Title: Arabidopsis thaliana At3g12080 (embryo defective 2738) [AT3G12080]

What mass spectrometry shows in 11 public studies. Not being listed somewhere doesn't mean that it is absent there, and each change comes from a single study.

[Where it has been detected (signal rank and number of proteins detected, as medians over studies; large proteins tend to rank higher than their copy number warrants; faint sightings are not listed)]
• seedling [#2000 of 4300 (7 studies, 1500 to 3500)]
• seedling (Arabidopsis thaliana with Actinacidiphila bryophytorum) [#1500 of 2400 (1 study)]
• seedling (Arabidopsis thaliana with Actinacidiphila cocklensis) [#1600 of 2400 (1 study)]
• leaf [#2100 of 3700 (2 studies, 2100 to 2200)]

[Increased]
• leaves of 28-day-old Arabidopsis thaliana plants; pNHP2 line vs wild type: 4.5x (n=3)
• whole seedlings of Arabidopsis thaliana Col-0 grown 3 days in the dark; 24 h white light vs 0 h (etiolated): 1.6x (n=3)
• whole seedlings of Arabidopsis thaliana Col-0 grown 3 days in the dark; 72 h white light vs 0 h (etiolated): 1.6x (n=3)

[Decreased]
• Arabidopsis thaliana Col-0 plants; carbon starvation vs control with carbon: 5.1x (n=4)
• Arabidopsis thaliana Col-0 plants; nitrogen starvation vs control with nitrogen: 10x (n=4)
• Arabidopsis thaliana plants; carbon starvation vs control with carbon, in atg5 knockout: 15x (n=4)
• Arabidopsis thaliana plants; nitrogen starvation vs control with nitrogen, in atg5 knockout: 37x (n=4); this study has 4 more such comparisons

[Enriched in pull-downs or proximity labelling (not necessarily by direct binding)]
• streptavidin pull-downs of biotinylated proteins from Arabidopsis thaliana seedlings; Turbo-FMT pull-down vs Turbo-YFP pull-down: 12x (n=3)